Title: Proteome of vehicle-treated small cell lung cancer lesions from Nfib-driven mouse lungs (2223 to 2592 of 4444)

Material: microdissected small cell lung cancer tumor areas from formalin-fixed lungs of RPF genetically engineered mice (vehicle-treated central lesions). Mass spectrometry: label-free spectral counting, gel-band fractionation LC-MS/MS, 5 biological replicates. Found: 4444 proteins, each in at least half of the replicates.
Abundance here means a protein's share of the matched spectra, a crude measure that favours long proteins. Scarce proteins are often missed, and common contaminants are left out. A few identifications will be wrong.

gene	share (ppm)	detected_in
Wapl	67	4/5
Epcam	67	5/5
Nagk	67	5/5
Tor1aip1	67	5/5
Ctc1	67	5/5
Egfr	67	4/5
Mpz	67	5/5
Nudcd1	67	5/5
Wdr18	67	5/5
Mff	67	5/5
Ints4	66	4/5
Nol3	66	5/5
Dhrs1	66	5/5
Ctsc	66	5/5
Mef2d/Mef2c/Mef2a	66	5/5
Tmem30a	66	5/5
Nif3l1	66	5/5
Vps26a	66	5/5
Srpra	66	5/5
Ciao2b	65	5/5
Dpep1	65	5/5
Hspbp1	65	5/5
Sarm1	64	5/5
Col4a1	64	5/5
Morc2a	64	5/5
Dmap1	64	5/5
Ptgis	64	5/5
Cnot2	64	5/5
Pum3	64	5/5
Hook3	64	4/5
Eps8	64	5/5
Cbl/Cblb	64	5/5
Exoc8	64	4/5
Osbpl8	64	5/5
Coro7	64	4/5
Nsd2	64	5/5
Pdcd5	64	5/5
Prpf38a	64	5/5
Sh3bgrl	64	5/5
Comt	64	5/5
Cyfip2	64	5/5
Lpcat1	64	5/5
Cpn1	64	5/5
Sf3b4	64	5/5
Efemp1	63	5/5
Rpl35a	63	5/5
Lsp1	63	5/5
Pea15	63	5/5
Ptpn1	63	5/5
Wasf2	63	5/5
Tars3	63	5/5
Snap25	63	5/5
Txndc17	63	5/5
Tpp1	63	5/5
Nudcd3	63	5/5
Uqcrh	63	5/5
Mfge8	63	5/5
Ppp1r9b	63	5/5
Psmd14	63	5/5
Sod3	63	5/5
Usp48	63	5/5
Akt3	63	5/5
Lsm2	63	5/5
Hddc3	63	5/5
Fam107b	63	5/5
Ndufab1	63	5/5
Pef1	63	5/5
Acsl4	63	5/5
Gns	63	5/5
Foxk1	63	5/5
Tsr1	63	5/5
Slc7a5/Slc7a6	63	5/5
Alg2	63	5/5
Tomm40	63	5/5
Thoc5	63	5/5
Lmcd1	63	5/5
Seh1l	63	5/5
Ptk2	63	5/5
Gale	63	5/5
Nup160	63	4/5
Ubr5	63	5/5
Hexim1	62	5/5
Dus3l	62	5/5
Ddx56	62	5/5
Nt5c	62	5/5
Hbs1l	62	5/5
Galk2	62	5/5
Gatm	62	5/5
F12	62	5/5
Hebp1	62	5/5
Vps25	62	5/5
Cox7a2l	62	5/5
Nras	62	5/5
Celf1/Celf2	62	5/5
Ppp1r10	60	5/5
Mtch1	60	5/5
Anapc2	60	5/5
Hspa13	60	5/5
Slc4a1	60	5/5
Cadm1	60	5/5
Ube2d3/Ube2d2b	60	5/5
Psmf1	60	5/5
Timm13	60	5/5
Mad1l1	60	4/5
Arfgef2	60	4/5
Mpp1	60	5/5
Sfn	60	5/5
Tmed2	60	5/5
Irf2bp1	60	5/5
Prim2	60	5/5
Sox1	60	5/5
Eif2b2	60	5/5
Kgd4	60	5/5
Ddx50	60	5/5
Pam16	60	5/5
Sorbs1	60	4/5
Chlsn	60	5/5
Ppp1r18	60	4/5
Exog	60	5/5
Nes	60	5/5
Gtf2e1	60	5/5
P01878	60	4/5
Klc4	60	4/5
Exosc10	60	5/5
Pdcd10	60	5/5
Mrpl12	60	5/5
Bcat2	59	5/5
Hip1r	59	4/5
Mat2b	59	5/5
Rbp1	59	5/5
Rcn3	59	5/5
Dis3l2	59	5/5
Tyms	59	5/5
Ago1/Ago4	59	5/5
Rwdd1	59	5/5
Rpap3	59	5/5
Wdr6	59	4/5
Mrps7	59	5/5
Prmt3	59	5/5
Paf1	59	5/5
Gdpd1	59	5/5
Bop1	59	5/5
Ndufc2	59	5/5
Senp7	59	5/5
Rcn1	59	5/5
Arhgap35	59	4/5
Nfs1	59	5/5
Ndufs6	59	5/5
Gsk3a	59	5/5
Yme1l1	59	5/5
Stxbp5	59	5/5
Usp15	59	4/5
Fads1	59	5/5
Ddah1	59	5/5
Celf4	59	5/5
Znf593	59	5/5
Atp6ap2	59	5/5
Pum2	59	5/5
Rngtt	59	5/5
Pkp4	59	5/5
Ndufs5	59	5/5
Hacd3	58	5/5
Mtarc2	58	5/5
Wdr77	58	5/5
Gtf3c4	58	5/5
Dcaf7	57	5/5
Sptb	57	4/5
Hibch	57	4/5
Ctsh	57	5/5
Ptrh2	57	5/5
Homer3	57	5/5
Frg1	57	5/5
Grsf1	57	5/5
Pusl1	57	5/5
Bphl	57	5/5
Dnajc10	57	5/5
Ascl1	57	5/5
Tle5	57	5/5
Vma22	57	5/5
Iws1	57	5/5
Mcts1/Mcts2	57	5/5
Sqor	57	4/5
Rala	56	5/5
Ints5	56	4/5
Lama5	56	5/5
Acadsb	56	5/5
Lrp1	56	4/5
Strn	56	5/5
Rabgap1	56	5/5
Rpl34	56	5/5
Mettl16	56	5/5
Col18a1	56	5/5
Chmp5	56	5/5
Fermt3	56	5/5
Stx8	56	5/5
Sap130	56	5/5
Pml	56	5/5
Dst	56	5/5
Mycbp	56	5/5
Prrc1	56	5/5
Naprt	56	5/5
Atp5mk	56	5/5
Strip1/Strip2	56	4/5
Dpp4	56	5/5
Ccdc51	56	5/5
Eif1/Eif1b	56	5/5
Sec62	56	5/5
Eif2b4	56	5/5
Zc3hav1	56	5/5
Clta	56	5/5
Racgap1	56	5/5
Itih3	56	5/5
Scamp1	56	5/5
Cpq	56	5/5
Pgm3	56	5/5
Elmo1	56	5/5
Nherf2	56	5/5
Cep170	56	4/5
Zmpste24	56	5/5
Psmb8	56	4/5
Arglu1	56	5/5
Sp1	56	5/5
Ptgr3	56	5/5
Cwc22	56	5/5
Stom	56	5/5
Lmf2	56	5/5
Akt1	56	5/5
Rab5b	56	5/5
Cstf1	56	5/5
Wdr33	56	5/5
Acy1	56	5/5
App	55	5/5
Igfbp7	55	5/5
Rpl36a	55	5/5
Rbx1	55	5/5
Trir	55	5/5
Gnl3	55	5/5
Emb	55	5/5
Snap23	55	5/5
Zbtb8os	55	5/5
Ube2o	55	5/5
Ppwd1	55	5/5
Rpl37a	55	5/5
Ube2d2	55	5/5
Necap1	55	5/5
Ipo11	54	5/5
Arg1	54	5/5
Spin1	54	5/5
Paxbp1	54	5/5
Aspn	54	5/5
Pcbp3	54	5/5
Hm13	54	5/5
Sec61b	54	5/5
Creb1/Crem	54	5/5
Ambp	54	5/5
Mthfd2	54	5/5
Hp	54	5/5
Serpina10	53	5/5
Tanc2	53	4/5
Polb	53	5/5
Fn3krp	53	5/5
Atp6v1f	53	5/5
Ptn	53	5/5
Nudt3	53	5/5
Pdxk	53	5/5
Ppic	53	5/5
Epn1/Epn3	53	5/5
As3mt	53	5/5
Tox4	53	5/5
Unc119b	53	5/5
Nemf	53	5/5
Evl	53	5/5
Rai1	53	5/5
Fam91a1	53	5/5
Tmod2	53	5/5
Atp1b3	53	5/5
Clip1	53	4/5
Ebna1bp2	53	5/5
Aldh3b1/Aldh3b3/Aldh3b2	52	4/5
Cmss1	52	5/5
Zw10	52	4/5
Meaf6	52	5/5
Rnaseh2c	52	5/5
Ccdc12	52	5/5
S100a10	52	5/5
Mcrip1	52	5/5
Dad1	52	5/5
Eci2/Eci3	52	5/5
Usp38	52	5/5
Pdcd4	52	5/5
Gtf2e2	52	5/5
Aldh7a1	52	5/5
Pelp1	52	5/5
Nub1	52	5/5
Elac2	52	5/5
Rbm4	52	5/5
Sgpl1	52	5/5
Pkn1	52	4/5
Septin3	52	5/5
Gltp	52	5/5
Cstf3	52	5/5
Dag1	52	5/5
Rbm15b	52	5/5
Peg3	52	5/5
Podxl	52	5/5
Rab3c	52	5/5
Dpm1	52	5/5
Cbr3	52	5/5
Reep5	52	5/5
Mical1	52	4/5
Pcbd1	52	5/5
Hdac6	52	5/5
Xrcc1	52	5/5
Septin10	52	5/5
Ptprz1	52	5/5
Trim25	52	5/5
Prkar2b	52	5/5
Taok1	52	4/5
Tcf12	52	4/5
Mapre2	52	5/5
Mvd	52	5/5
Kdm3b	51	5/5
Dtna	51	4/5
Mydgf	51	5/5
Rab23	51	5/5
Nelfe	51	5/5
Msra	51	5/5
Mbnl2	51	5/5
Mapkapk2/Tssk3/Prkx	51	5/5
Carm1	51	5/5
Atg3	51	5/5
Vps52	51	5/5
Nup58	51	5/5
Sftpa1	51	4/5
Hid1	51	5/5
Ate1	50	5/5
Ethe1	50	5/5
Actbl2	50	5/5
Ptgr1/Ccndbp1	50	5/5
Rad23a	50	5/5
Atp13a1	50	5/5
Napg	49	5/5
Tbl2	49	5/5
Spag7	49	5/5
Gfpt1/Gfpt2	49	4/5
Trmt112	49	5/5
Nup50	49	4/5
Ank1	49	4/5
Arl8a	49	5/5
Lage3	49	5/5
Mrpl41	49	5/5
Unc45a	49	4/5
Dck	49	5/5
Usp19	49	5/5
Gls	49	5/5
Ctdp1	49	5/5
Arpin	49	5/5
Gap43	49	5/5
Sts	49	5/5
Sdf2l1	49	5/5
Zpr1	49	5/5
Osbpl9	49	4/5
Abca3/Abca17	49	4/5
Ank2	49	4/5
Pcm1	49	5/5
Nudt4	49	5/5
Cdk9	49	5/5
Lamp1	49	5/5
Atp2b2	49	5/5
Chek1	49	5/5